Title: ZMO0148 (DUF2141 domain-containing protein), Zymomonas mobilis

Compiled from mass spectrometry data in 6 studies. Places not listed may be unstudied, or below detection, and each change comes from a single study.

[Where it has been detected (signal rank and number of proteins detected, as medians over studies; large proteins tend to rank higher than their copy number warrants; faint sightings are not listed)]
cultured cells: no. 570 of 1500 (6 studies, 490 to 650)

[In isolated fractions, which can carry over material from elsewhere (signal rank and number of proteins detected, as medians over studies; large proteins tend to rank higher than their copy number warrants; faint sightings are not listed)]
cultured cells, culture medium: no. 170 of 1200 (1 study)

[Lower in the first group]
extracellular fraction (culture supernatant) of Zymomonas mobilis ZM4 expressing Caulobacter crescentus glycosyl hydrolase GH3 | cellobiose-adapted growth vs glucose growth | 1.6-fold (n=3)